**Blood plasma proteome of healthy adults at baseline before experimental muscle pain**

Venous blood was drawn from the antecubital vein of healthy adult volunteers into EDTA tubes, and plasma was prepared for label-free proteomics. These are baseline samples, taken just before a 5% hypertonic saline infusion into the flexor carpi ulnaris muscle of the forearm. Intramuscular hypertonic saline is a standard experimental model that produces a deep, aching muscle pain in humans.

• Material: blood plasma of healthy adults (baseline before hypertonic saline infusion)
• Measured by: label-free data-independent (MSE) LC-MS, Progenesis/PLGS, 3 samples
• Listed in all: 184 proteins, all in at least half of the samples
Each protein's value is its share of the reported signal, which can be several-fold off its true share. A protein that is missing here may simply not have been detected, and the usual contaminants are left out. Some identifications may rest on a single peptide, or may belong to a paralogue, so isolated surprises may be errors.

{"Gene": "ALB", "Accession": "P02768", "Protein name": "Albumin", "Abundance (%)": 20, "Found in": "3/3"}
{"Gene": "TF", "Accession": "P02787", "Protein name": "Serotransferrin", "Abundance (%)": 6.3, "Found in": "3/3"}
{"Gene": "A2M", "Accession": "P01023", "Protein name": "Alpha-2-macroglobulin", "Abundance (%)": 5.7, "Found in": "3/3"}
{"Gene": "C3", "Accession": "P01024", "Protein name": "Complement C3", "Abundance (%)": 3.1, "Found in": "3/3"}
{"Gene": "IGHG1", "Accession": "P01857", "Protein name": "Immunoglobulin heavy constant gamma 1", "Abundance (%)": 2.7, "Found in": "3/3"}
{"Gene": "HP", "Accession": "P00738", "Protein name": "Haptoglobin", "Abundance (%)": 2.3, "Found in": "3/3"}
{"Gene": "FGG", "Accession": "P02679", "Protein name": "Fibrinogen gamma chain", "Abundance (%)": 2.2, "Found in": "3/3"}
{"Gene": "IGHG4", "Accession": "P01861", "Protein name": "Immunoglobulin heavy constant gamma 4", "Abundance (%)": 2.2, "Found in": "3/3"}
{"Gene": "FGB", "Accession": "P02675", "Protein name": "Fibrinogen beta chain", "Abundance (%)": 2.2, "Found in": "3/3"}
{"Gene": "APOA1", "Accession": "P02647", "Protein name": "Apolipoprotein A-I", "Abundance (%)": 2.1, "Found in": "3/3"}
{"Gene": "IGHG3", "Accession": "P01860", "Protein name": "Immunoglobulin heavy constant gamma 3", "Abundance (%)": 1.8, "Found in": "3/3"}
{"Gene": "FGA", "Accession": "P02671", "Protein name": "Fibrinogen alpha chain", "Abundance (%)": 1.8, "Found in": "3/3"}
{"Gene": "IGHG2", "Accession": "P01859", "Protein name": "Immunoglobulin heavy constant gamma 2", "Abundance (%)": 1.7, "Found in": "3/3"}
{"Gene": "IGHA1", "Accession": "P01876", "Protein name": "Immunoglobulin heavy constant alpha 1", "Abundance (%)": 1.6, "Found in": "3/3"}
{"Gene": "C4A", "Accession": "P0C0L4", "Protein name": "Complement C4-A", "Abundance (%)": 1.6, "Found in": "3/3"}
{"Gene": "HPX", "Accession": "P02790", "Protein name": "Hemopexin", "Abundance (%)": 1.6, "Found in": "3/3"}
{"Gene": "C4B", "Accession": "P0C0L5", "Protein name": "Complement C4-B", "Abundance (%)": 1.6, "Found in": "3/3"}
{"Gene": "IGKC", "Accession": "A0A5H1ZRQ3", "Protein name": "Immunoglobulin kappa constant", "Abundance (%)": 1.6, "Found in": "3/3"}
{"Gene": "C4B_2", "Accession": "A0A0G2JL54", "Protein name": "Complement C4-B", "Abundance (%)": 1.5, "Found in": "3/3"}
{"Gene": "SERPINA1", "Accession": "P01009", "Protein name": "Alpha-1-antitrypsin", "Abundance (%)": 1.4, "Found in": "3/3"}
{"Gene": "GC", "Accession": "D6RF35", "Protein name": "Vitamin D-binding protein", "Abundance (%)": 1.2, "Found in": "3/3"}
{"Gene": "CP", "Accession": "P00450", "Protein name": "Ceruloplasmin", "Abundance (%)": 1.2, "Found in": "3/3"}
{"Gene": "HPR", "Accession": "P00739", "Protein name": "Haptoglobin-related protein", "Abundance (%)": 1, "Found in": "3/3"}
{"Gene": "IGLC2", "Accession": "P0DOY2", "Protein name": "Immunoglobulin lambda constant 2", "Abundance (%)": 0.97, "Found in": "3/3"}
{"Gene": "IGLC3", "Accession": "P0DOY3", "Protein name": "Immunoglobulin lambda constant 3", "Abundance (%)": 0.97, "Found in": "3/3"}
{"Gene": "IGHA2", "Accession": "A0A0G2JMB2", "Protein name": "Immunoglobulin heavy constant alpha 2", "Abundance (%)": 0.97, "Found in": "3/3"}
{"Gene": "IGLC1", "Accession": "A0A5H1ZRQ4", "Protein name": "Immunoglobulin lambda constant 1", "Abundance (%)": 0.89, "Found in": "3/3"}
{"Gene": "IGLL5", "Accession": "A0A0B4J231", "Protein name": "Immunoglobulin lambda-like polypeptide 5", "Abundance (%)": 0.85, "Found in": "3/3"}
{"Gene": "CFH", "Accession": "P08603", "Protein name": "Complement factor H", "Abundance (%)": 0.76, "Found in": "3/3"}
{"Gene": "APOH", "Accession": "P02749", "Protein name": "Beta-2-glycoprotein 1", "Abundance (%)": 0.66, "Found in": "3/3"}
{"Gene": "APOA2", "Accession": "P02652", "Protein name": "Apolipoprotein A-II", "Abundance (%)": 0.62, "Found in": "3/3"}
{"Gene": "A1BG", "Accession": "P04217", "Protein name": "Alpha-1B-glycoprotein", "Abundance (%)": 0.58, "Found in": "3/3"}
{"Gene": "CFB", "Accession": "P00751", "Protein name": "Complement factor B", "Abundance (%)": 0.57, "Found in": "3/3"}
{"Gene": "IGHM", "Accession": "P01871", "Protein name": "Immunoglobulin heavy constant mu", "Abundance (%)": 0.57, "Found in": "3/3"}
{"Gene": "B4E1Z4", "Accession": "B4E1Z4", "Protein name": "Complement factor B", "Abundance (%)": 0.57, "Found in": "3/3"}
{"Gene": "KNG1", "Accession": "P01042", "Protein name": "Kininogen-1", "Abundance (%)": 0.56, "Found in": "3/3"}
{"Gene": "HBB", "Accession": "P68871", "Protein name": "Hemoglobin subunit beta", "Abundance (%)": 0.55, "Found in": "3/3"}
{"Gene": "IGLC6", "Accession": "P0CF74", "Protein name": "Immunoglobulin lambda constant 6", "Abundance (%)": 0.54, "Found in": "3/3"}
{"Gene": "PZP", "Accession": "P20742", "Protein name": "Pregnancy zone protein", "Abundance (%)": 0.54, "Found in": "3/3"}
{"Gene": "TTR", "Accession": "A0A087WT59", "Protein name": "Transthyretin", "Abundance (%)": 0.53, "Found in": "3/3"}
{"Gene": "ITIH2", "Accession": "Q5T985", "Protein name": "Inter-alpha-trypsin inhibitor heavy chain H2", "Abundance (%)": 0.51, "Found in": "3/3"}
{"Gene": "E7ETN3", "Accession": "E7ETN3", "Protein name": "Complement factor B", "Abundance (%)": 0.5, "Found in": "3/3"}
{"Gene": "ORM1", "Accession": "P02763", "Protein name": "Alpha-1-acid glycoprotein 1", "Abundance (%)": 0.49, "Found in": "3/3"}
{"Gene": "ITIH4", "Accession": "Q14624", "Protein name": "Inter-alpha-trypsin inhibitor heavy chain H4", "Abundance (%)": 0.45, "Found in": "3/3"}
{"Gene": "PLG", "Accession": "P00747", "Protein name": "Plasminogen", "Abundance (%)": 0.45, "Found in": "3/3"}
{"Gene": "F2", "Accession": "P00734", "Protein name": "Prothrombin", "Abundance (%)": 0.42, "Found in": "3/3"}
{"Gene": "AHSG", "Accession": "C9JV77", "Protein name": "Alpha-2-HS-glycoprotein", "Abundance (%)": 0.39, "Found in": "3/3"}
{"Gene": "SERPINA3", "Accession": "P01011", "Protein name": "Alpha-1-antichymotrypsin", "Abundance (%)": 0.38, "Found in": "3/3"}
{"Gene": "IGLC7", "Accession": "A0A5H1ZRQ7", "Protein name": "Immunoglobulin lambda constant 7", "Abundance (%)": 0.35, "Found in": "3/3"}
{"Gene": "ORM2", "Accession": "P19652", "Protein name": "Alpha-1-acid glycoprotein 2", "Abundance (%)": 0.31, "Found in": "3/3"}
{"Gene": "HBA1", "Accession": "P69905", "Protein name": "Hemoglobin subunit alpha", "Abundance (%)": 0.31, "Found in": "3/3"}
{"Gene": "HBA2", "Accession": "A0A2R8Y7C0", "Protein name": "Hemoglobin subunit alpha", "Abundance (%)": 0.3, "Found in": "3/3"}
{"Gene": "AGT", "Accession": "P01019", "Protein name": "Angiotensinogen", "Abundance (%)": 0.27, "Found in": "3/3"}
{"Gene": "CLU", "Accession": "P10909", "Protein name": "Clusterin", "Abundance (%)": 0.27, "Found in": "3/3"}
{"Gene": "SERPINC1", "Accession": "P01008", "Protein name": "Antithrombin-III", "Abundance (%)": 0.27, "Found in": "3/3"}
{"Gene": "APOB", "Accession": "A8MUN2", "Protein name": "Apolipoprotein B-100", "Abundance (%)": 0.27, "Found in": "3/3"}
{"Gene": "ITIH1", "Accession": "P19827", "Protein name": "Inter-alpha-trypsin inhibitor heavy chain H1", "Abundance (%)": 0.26, "Found in": "3/3"}
{"Gene": "VTN", "Accession": "P04004", "Protein name": "Vitronectin", "Abundance (%)": 0.24, "Found in": "3/3"}
{"Gene": "SERPING1", "Accession": "P05155", "Protein name": "Plasma protease C1 inhibitor", "Abundance (%)": 0.2, "Found in": "3/3"}
{"Gene": "APOA4", "Accession": "P06727", "Protein name": "Apolipoprotein A-IV", "Abundance (%)": 0.19, "Found in": "3/3"}
{"Gene": "AFM", "Accession": "P43652", "Protein name": "Afamin", "Abundance (%)": 0.19, "Found in": "3/3"}
{"Gene": "HBD", "Accession": "P02042", "Protein name": "Hemoglobin subunit delta", "Abundance (%)": 0.19, "Found in": "3/3"}
{"Gene": "AMBP", "Accession": "P02760", "Protein name": "Protein AMBP", "Abundance (%)": 0.18, "Found in": "3/3"}
{"Gene": "HRG", "Accession": "P04196", "Protein name": "Histidine-rich glycoprotein", "Abundance (%)": 0.18, "Found in": "3/3"}
{"Gene": "APOC3", "Accession": "P02656", "Protein name": "Apolipoprotein C-III", "Abundance (%)": 0.17, "Found in": "3/3"}
{"Gene": "ZSCAN30", "Accession": "M0QZP2", "Protein name": "Zinc finger and SCAN domain-containing protein 30", "Abundance (%)": 0.16, "Found in": "2/3"}
{"Gene": "IGHV3-72", "Accession": "A0A4W8ZXM2", "Protein name": "Immunoglobulin heavy variable 3-72", "Abundance (%)": 0.16, "Found in": "3/3"}
{"Gene": "SERPINF2", "Accession": "P08697", "Protein name": "Alpha-2-antiplasmin", "Abundance (%)": 0.14, "Found in": "3/3"}
{"Gene": "FANCI", "Accession": "Q9NVI1", "Protein name": "Fanconi anemia group I protein", "Abundance (%)": 0.14, "Found in": "2/3"}
{"Gene": "IGHV3OR16-9", "Accession": "A0A0B4J2B5", "Protein name": "Immunoglobulin heavy variable 3/OR16-9 (non-functional)", "Abundance (%)": 0.14, "Found in": "3/3"}
{"Gene": "AZGP1", "Accession": "P25311", "Protein name": "Zinc-alpha-2-glycoprotein", "Abundance (%)": 0.13, "Found in": "3/3"}
{"Gene": "C4BPA", "Accession": "P04003", "Protein name": "C4b-binding protein alpha chain", "Abundance (%)": 0.13, "Found in": "3/3"}
{"Gene": "ACTN3", "Accession": "Q08043", "Protein name": "Alpha-actinin-3", "Abundance (%)": 0.13, "Found in": "2/3"}
{"Gene": "GSN", "Accession": "A0A0A0MT01", "Protein name": "Gelsolin", "Abundance (%)": 0.12, "Found in": "3/3"}
{"Gene": "IGKV3-20", "Accession": "P01619", "Protein name": "Immunoglobulin kappa variable 3-20", "Abundance (%)": 0.12, "Found in": "3/3"}
{"Gene": "KIF13B", "Accession": "Q9NQT8", "Protein name": "Kinesin-like protein KIF13B", "Abundance (%)": 0.12, "Found in": "2/3"}
{"Gene": "KIF21B", "Accession": "O75037", "Protein name": "Kinesin-like protein KIF21B", "Abundance (%)": 0.11, "Found in": "2/3"}
{"Gene": "CNTRL", "Accession": "A0A8I5KQ52", "Protein name": "Centriolin", "Abundance (%)": 0.11, "Found in": "2/3"}
{"Gene": "NAV1", "Accession": "Q8NEY1", "Protein name": "Neuron navigator 1", "Abundance (%)": 0.11, "Found in": "3/3"}
{"Gene": "ACTN2", "Accession": "P35609", "Protein name": "Alpha-actinin-2", "Abundance (%)": 0.1, "Found in": "2/3"}
{"Gene": "FN1", "Accession": "H0Y7Z1", "Protein name": "Fibronectin", "Abundance (%)": 0.098, "Found in": "3/3"}
{"Gene": "IGKV3D-20", "Accession": "A0A0C4DH25", "Protein name": "Immunoglobulin kappa variable 3D-20", "Abundance (%)": 0.096, "Found in": "3/3"}
{"Gene": "MAPKBP1", "Accession": "O60336", "Protein name": "Mitogen-activated protein kinase-binding protein 1", "Abundance (%)": 0.095, "Found in": "3/3"}
{"Gene": "CD5L", "Accession": "O43866", "Protein name": "CD5 antigen-like", "Abundance (%)": 0.094, "Found in": "3/3"}
{"Gene": "PON1", "Accession": "P27169", "Protein name": "Serum paraoxonase/arylesterase 1", "Abundance (%)": 0.093, "Found in": "3/3"}
{"Gene": "C9", "Accession": "P02748", "Protein name": "Complement component C9", "Abundance (%)": 0.091, "Found in": "3/3"}
{"Gene": "LRG1", "Accession": "P02750", "Protein name": "Leucine-rich alpha-2-glycoprotein", "Abundance (%)": 0.088, "Found in": "3/3"}
{"Gene": "RBP4", "Accession": "P02753", "Protein name": "Retinol-binding protein 4", "Abundance (%)": 0.087, "Found in": "3/3"}
{"Gene": "SERPINF1", "Accession": "P36955", "Protein name": "Pigment epithelium-derived factor", "Abundance (%)": 0.086, "Found in": "3/3"}
{"Gene": "TTBK2", "Accession": "Q6IQ55", "Protein name": "Tau-tubulin kinase 2", "Abundance (%)": 0.079, "Found in": "2/3"}
{"Gene": "IGHV3-7", "Accession": "P01780", "Protein name": "Immunoglobulin heavy variable 3-7", "Abundance (%)": 0.077, "Found in": "3/3"}
{"Gene": "IGHV3-66", "Accession": "A0A0C4DH42", "Protein name": "Immunoglobulin heavy variable 3-66", "Abundance (%)": 0.077, "Found in": "3/3"}
{"Gene": "CFI", "Accession": "P05156", "Protein name": "Complement factor I", "Abundance (%)": 0.076, "Found in": "3/3"}
{"Gene": "A0A2R8Y3M9", "Accession": "A0A2R8Y3M9", "Protein name": "Group XIIA secretory phospholipase A2", "Abundance (%)": 0.075, "Found in": "3/3"}
{"Gene": "C1S", "Accession": "P09871", "Protein name": "Complement C1s subcomponent", "Abundance (%)": 0.075, "Found in": "3/3"}
{"Gene": "CPN2", "Accession": "P22792", "Protein name": "Carboxypeptidase N subunit 2", "Abundance (%)": 0.074, "Found in": "3/3"}
{"Gene": "UNC13B", "Accession": "A0A1B0GVW8", "Protein name": "Protein unc-13 homolog B", "Abundance (%)": 0.074, "Found in": "2/3"}
{"Gene": "ICE2", "Accession": "Q659A1", "Protein name": "Little elongation complex subunit 2", "Abundance (%)": 0.072, "Found in": "2/3"}
{"Gene": "CFHR1", "Accession": "Q03591", "Protein name": "Complement factor H-related protein 1", "Abundance (%)": 0.072, "Found in": "3/3"}
{"Gene": "IFT122", "Accession": "A0A8I5KQ16", "Protein name": "Intraflagellar transport protein 122 homolog", "Abundance (%)": 0.071, "Found in": "2/3"}
{"Gene": "ZNF644", "Accession": "Q9H582", "Protein name": "Zinc finger protein 644", "Abundance (%)": 0.071, "Found in": "2/3"}
{"Gene": "IGHV3-33", "Accession": "P01772", "Protein name": "Immunoglobulin heavy variable 3-33", "Abundance (%)": 0.071, "Found in": "3/3"}
{"Gene": "IGHV3-30-3", "Accession": "P0DP02", "Protein name": "Immunoglobulin heavy variable 3-30-3", "Abundance (%)": 0.071, "Found in": "3/3"}
{"Gene": "IGHV3-53", "Accession": "P01767", "Protein name": "Immunoglobulin heavy variable 3-53", "Abundance (%)": 0.07, "Found in": "3/3"}
{"Gene": "IGHV3-74", "Accession": "A0A0B4J1X5", "Protein name": "Immunoglobulin heavy variable 3-74", "Abundance (%)": 0.07, "Found in": "3/3"}
{"Gene": "IGHV3-11", "Accession": "P01762", "Protein name": "Immunoglobulin heavy variable 3-11", "Abundance (%)": 0.066, "Found in": "3/3"}
{"Gene": "ANKRD44", "Accession": "Q8N8A2", "Protein name": "Serine/threonine-protein phosphatase 6 regulatory ankyrin repeat subunit B", "Abundance (%)": 0.065, "Found in": "2/3"}
{"Gene": "IGHV3-21", "Accession": "A0A0B4J1V1", "Protein name": "Immunoglobulin heavy variable 3-21", "Abundance (%)": 0.065, "Found in": "3/3"}
{"Gene": "IGHV3-48", "Accession": "P01763", "Protein name": "Immunoglobulin heavy variable 3-48", "Abundance (%)": 0.065, "Found in": "3/3"}
{"Gene": "MYH13", "Accession": "Q9UKX3", "Protein name": "Myosin-13", "Abundance (%)": 0.062, "Found in": "2/3"}
{"Gene": "HBG2", "Accession": "P69892", "Protein name": "Hemoglobin subunit gamma-2", "Abundance (%)": 0.061, "Found in": "3/3"}
{"Gene": "CEP290", "Accession": "A0A5K1VW81", "Protein name": "Centrosomal protein of 290 kDa", "Abundance (%)": 0.054, "Found in": "2/3"}
{"Gene": "A0A0J9YY99", "Accession": "A0A0J9YY99", "Protein name": "Ig-like domain-containing protein", "Abundance (%)": 0.054, "Found in": "3/3"}
{"Gene": "APOD", "Accession": "P05090", "Protein name": "Apolipoprotein D", "Abundance (%)": 0.052, "Found in": "3/3"}
{"Gene": "C1R", "Accession": "B4DPQ0", "Protein name": "Complement subcomponent C1r", "Abundance (%)": 0.051, "Found in": "3/3"}
{"Gene": "IGHV3-30", "Accession": "P01768", "Protein name": "Immunoglobulin heavy variable 3-30", "Abundance (%)": 0.05, "Found in": "3/3"}
{"Gene": "C6", "Accession": "P13671", "Protein name": "Complement component C6", "Abundance (%)": 0.05, "Found in": "3/3"}
{"Gene": "IGHV3-23", "Accession": "P01764", "Protein name": "Immunoglobulin heavy variable 3-23", "Abundance (%)": 0.049, "Found in": "3/3"}
{"Gene": "APOE", "Accession": "P02649", "Protein name": "Apolipoprotein E", "Abundance (%)": 0.047, "Found in": "3/3"}
{"Gene": "IGKV3OR2-268", "Accession": "A0A0C4DH90", "Protein name": "Immunoglobulin kappa variable 3/OR2-268 (non-functional)", "Abundance (%)": 0.047, "Found in": "3/3"}
{"Gene": "IGFALS", "Accession": "P35858", "Protein name": "Insulin-like growth factor-binding protein complex acid labile subunit", "Abundance (%)": 0.044, "Found in": "3/3"}
{"Gene": "CCSER1", "Accession": "Q9C0I3", "Protein name": "Serine-rich coiled-coil domain-containing protein 1", "Abundance (%)": 0.044, "Found in": "2/3"}
{"Gene": "SERPIND1", "Accession": "P05546", "Protein name": "Heparin cofactor 2", "Abundance (%)": 0.041, "Found in": "2/3"}
{"Gene": "IGKV3-15", "Accession": "P01624", "Protein name": "Immunoglobulin kappa variable 3-15", "Abundance (%)": 0.041, "Found in": "3/3"}
{"Gene": "GLE1", "Accession": "A0A804HK09", "Protein name": "mRNA export factor GLE1", "Abundance (%)": 0.04, "Found in": "2/3"}
{"Gene": "IGKV3D-7", "Accession": "A0A0C4DH55", "Protein name": "Immunoglobulin kappa variable 3D-7", "Abundance (%)": 0.039, "Found in": "3/3"}
{"Gene": "IGHV7-4-1", "Accession": "A0A0J9YVY3", "Protein name": "Immunoglobulin heavy variable 7-4-1", "Abundance (%)": 0.038, "Found in": "3/3"}
{"Gene": "PIP4K2C", "Accession": "Q8TBX8", "Protein name": "Phosphatidylinositol 5-phosphate 4-kinase type-2 gamma", "Abundance (%)": 0.038, "Found in": "2/3"}
{"Gene": "JCHAIN", "Accession": "P01591", "Protein name": "Immunoglobulin J chain", "Abundance (%)": 0.036, "Found in": "3/3"}
{"Gene": "IGHV3OR16-10", "Accession": "A0A075B7F0", "Protein name": "Immunoglobulin heavy variable 3/OR16-10 (non-functional)", "Abundance (%)": 0.035, "Found in": "3/3"}
{"Gene": "IGKV1-5", "Accession": "P01602", "Protein name": "Immunoglobulin kappa variable 1-5", "Abundance (%)": 0.033, "Found in": "2/3"}
{"Gene": "PGLYRP2", "Accession": "Q96PD5", "Protein name": "N-acetylmuramoyl-L-alanine amidase", "Abundance (%)": 0.032, "Found in": "3/3"}
{"Gene": "DNMT1", "Accession": "A0A7I2V490", "Protein name": "DNA (cytosine-5)-methyltransferase", "Abundance (%)": 0.03, "Found in": "2/3"}
{"Gene": "IGHV3-43D", "Accession": "P0DP04", "Protein name": "Immunoglobulin heavy variable 3-43D", "Abundance (%)": 0.03, "Found in": "3/3"}
{"Gene": "IGHV3-9", "Accession": "P01782", "Protein name": "Immunoglobulin heavy variable 3-9", "Abundance (%)": 0.029, "Found in": "3/3"}
{"Gene": "IGHV3-15", "Accession": "A0A0B4J1V0", "Protein name": "Immunoglobulin heavy variable 3-15", "Abundance (%)": 0.029, "Found in": "3/3"}
{"Gene": "PROS1", "Accession": "A0A3B3IRK9", "Protein name": "Vitamin K-dependent protein S", "Abundance (%)": 0.029, "Found in": "2/3"}
{"Gene": "IGHV3-73", "Accession": "A0A0B4J1V6", "Protein name": "Immunoglobulin heavy variable 3-73", "Abundance (%)": 0.028, "Found in": "3/3"}
{"Gene": "IGLV3-21", "Accession": "P80748", "Protein name": "Immunoglobulin lambda variable 3-21", "Abundance (%)": 0.028, "Found in": "3/3"}
{"Gene": "C7", "Accession": "P10643", "Protein name": "Complement component C7", "Abundance (%)": 0.028, "Found in": "3/3"}
{"Gene": "IGLV1-47", "Accession": "P01700", "Protein name": "Immunoglobulin lambda variable 1-47", "Abundance (%)": 0.028, "Found in": "3/3"}
{"Gene": "IGHV3-43", "Accession": "A0A0B4J1X8", "Protein name": "Immunoglobulin heavy variable 3-43", "Abundance (%)": 0.027, "Found in": "3/3"}
{"Gene": "IGHV3-20", "Accession": "A0A0C4DH32", "Protein name": "Immunoglobulin heavy variable 3-20", "Abundance (%)": 0.027, "Found in": "3/3"}
{"Gene": "IGHV3-13", "Accession": "P01766", "Protein name": "Immunoglobulin heavy variable 3-13", "Abundance (%)": 0.027, "Found in": "3/3"}
{"Gene": "IGHV3OR16-12", "Accession": "A0A075B7B8", "Protein name": "Immunoglobulin heavy variable 3/OR16-12 (non-functional)", "Abundance (%)": 0.026, "Found in": "3/3"}
{"Gene": "IGLV3-9", "Accession": "A0A075B6K5", "Protein name": "Immunoglobulin lambda variable 3-9", "Abundance (%)": 0.026, "Found in": "3/3"}
{"Gene": "SERPINA2", "Accession": "P20848", "Protein name": "Alpha-1-antitrypsin-related protein", "Abundance (%)": 0.025, "Found in": "2/3"}
{"Gene": "IGKV3-7", "Accession": "A0A075B6H7", "Protein name": "Probable non-functional immunoglobulin kappa variable 3-7", "Abundance (%)": 0.023, "Found in": "2/3"}
{"Gene": "APOM", "Accession": "O95445", "Protein name": "Apolipoprotein M", "Abundance (%)": 0.022, "Found in": "3/3"}
{"Gene": "IGKV1D-39", "Accession": "P04432", "Protein name": "Immunoglobulin kappa variable 1D-39", "Abundance (%)": 0.022, "Found in": "2/3"}
{"Gene": "IGKV2-24", "Accession": "A0A0C4DH68", "Protein name": "Immunoglobulin kappa variable 2-24", "Abundance (%)": 0.021, "Found in": "3/3"}
{"Gene": "IGKV2D-24", "Accession": "A0A075B6R9", "Protein name": "Probable non-functional immunoglobulin kappa variable 2D-24", "Abundance (%)": 0.021, "Found in": "3/3"}
{"Gene": "IGHV3OR16-13", "Accession": "A0A075B7E8", "Protein name": "Immunoglobulin heavy variable 3/OR16-13 (non-functional)", "Abundance (%)": 0.02, "Found in": "3/3"}
{"Gene": "APOL1", "Accession": "O14791", "Protein name": "Apolipoprotein L1", "Abundance (%)": 0.019, "Found in": "3/3"}
{"Gene": "IGHV3-49", "Accession": "A0A0A0MS15", "Protein name": "Immunoglobulin heavy variable 3-49", "Abundance (%)": 0.019, "Found in": "3/3"}
{"Gene": "C1QC", "Accession": "P02747", "Protein name": "Complement C1q subcomponent subunit C", "Abundance (%)": 0.018, "Found in": "3/3"}
{"Gene": "IGKV1-12", "Accession": "A0A0C4DH73", "Protein name": "Immunoglobulin kappa variable 1-12", "Abundance (%)": 0.017, "Found in": "2/3"}
{"Gene": "IGKV1-39", "Accession": "P01597", "Protein name": "Immunoglobulin kappa variable 1-39", "Abundance (%)": 0.017, "Found in": "2/3"}
{"Gene": "OPHN1", "Accession": "A0A7P0TBH4", "Protein name": "Oligophrenin-1", "Abundance (%)": 0.016, "Found in": "2/3"}
{"Gene": "CACNA2D4", "Accession": "Q7Z3S7", "Protein name": "Voltage-dependent calcium channel subunit alpha-2/delta-4", "Abundance (%)": 0.016, "Found in": "2/3"}
{"Gene": "KLKB1", "Accession": "H0YAC1", "Protein name": "Plasma kallikrein", "Abundance (%)": 0.016, "Found in": "2/3"}
{"Gene": "DDX3X", "Accession": "A0A2R8YFR4", "Protein name": "RNA helicase", "Abundance (%)": 0.015, "Found in": "2/3"}
{"Gene": "IGKV3D-11", "Accession": "A0A0A0MRZ8", "Protein name": "Immunoglobulin kappa variable 3D-11", "Abundance (%)": 0.015, "Found in": "3/3"}
{"Gene": "IGKV3-11", "Accession": "P04433", "Protein name": "Immunoglobulin kappa variable 3-11", "Abundance (%)": 0.015, "Found in": "3/3"}
{"Gene": "ANK2", "Accession": "E9PHW9", "Protein name": "Ankyrin-2", "Abundance (%)": 0.014, "Found in": "2/3"}
{"Gene": "C2", "Accession": "P06681", "Protein name": "Complement C2", "Abundance (%)": 0.013, "Found in": "2/3"}
{"Gene": "IGKV1-27", "Accession": "A0A075B6S5", "Protein name": "Immunoglobulin kappa variable 1-27", "Abundance (%)": 0.013, "Found in": "2/3"}
{"Gene": "DDX3Y", "Accession": "O15523", "Protein name": "ATP-dependent RNA helicase DDX3Y", "Abundance (%)": 0.013, "Found in": "2/3"}
{"Gene": "C8G", "Accession": "P07360", "Protein name": "Complement component C8 gamma chain", "Abundance (%)": 0.013, "Found in": "2/3"}
{"Gene": "IGLV1-44", "Accession": "P01699", "Protein name": "Immunoglobulin lambda variable 1-44", "Abundance (%)": 0.013, "Found in": "3/3"}
{"Gene": "IGKV1-17", "Accession": "P01599", "Protein name": "Immunoglobulin kappa variable 1-17", "Abundance (%)": 0.013, "Found in": "2/3"}
{"Gene": "IGKV1D-16", "Accession": "P01601", "Protein name": "Immunoglobulin kappa variable 1D-16", "Abundance (%)": 0.012, "Found in": "2/3"}
{"Gene": "RANBP3", "Accession": "Q9H6Z4", "Protein name": "Ran-binding protein 3", "Abundance (%)": 0.011, "Found in": "2/3"}
{"Gene": "APOF", "Accession": "Q13790", "Protein name": "Apolipoprotein F", "Abundance (%)": 0.01, "Found in": "2/3"}
{"Gene": "IGKV3D-15", "Accession": "A0A087WSY6", "Protein name": "Immunoglobulin kappa variable 3D-15", "Abundance (%)": 0.0098, "Found in": "2/3"}
{"Gene": "CFHR3", "Accession": "Q02985", "Protein name": "Complement factor H-related protein 3", "Abundance (%)": 0.0096, "Found in": "2/3"}
{"Gene": "RASA2", "Accession": "Q15283", "Protein name": "Ras GTPase-activating protein 2", "Abundance (%)": 0.0086, "Found in": "2/3"}
{"Gene": "HBZ", "Accession": "P02008", "Protein name": "Hemoglobin subunit zeta", "Abundance (%)": 0.0082, "Found in": "2/3"}
{"Gene": "IGLV7-43", "Accession": "P04211", "Protein name": "Immunoglobulin lambda variable 7-43", "Abundance (%)": 0.0069, "Found in": "3/3"}
{"Gene": "IGLV7-46", "Accession": "A0A075B6I9", "Protein name": "Immunoglobulin lambda variable 7-46", "Abundance (%)": 0.0069, "Found in": "3/3"}
{"Gene": "IGKV1-33", "Accession": "P01594", "Protein name": "Immunoglobulin kappa variable 1-33", "Abundance (%)": 0.0062, "Found in": "2/3"}
{"Gene": "IGHV3-35", "Accession": "A0A0C4DH35", "Protein name": "Probable non-functional immunoglobulin heavy variable 3-35", "Abundance (%)": 0.003, "Found in": "2/3"}
{"Gene": "IGHV4-34", "Accession": "P06331", "Protein name": "Immunoglobulin heavy variable 4-34", "Abundance (%)": 0.0028, "Found in": "2/3"}
{"Gene": "LOC102724971", "Accession": "A0A087WW49", "Protein name": "Ig-like domain-containing protein", "Abundance (%)": 0.0028, "Found in": "2/3"}

The list is led by the classic high-abundance plasma proteins: albumin, serotransferrin, alpha-2-macroglobulin, complement C3, immunoglobulins and the three fibrinogen chains. Fibrinogen is expected here because the material is anticoagulated plasma, not serum. Hemoglobin subunits are detected at low levels and may partly reflect red-cell lysis during sampling or processing. Values are each protein's share of the total measured intensity in the sample, not absolute amounts.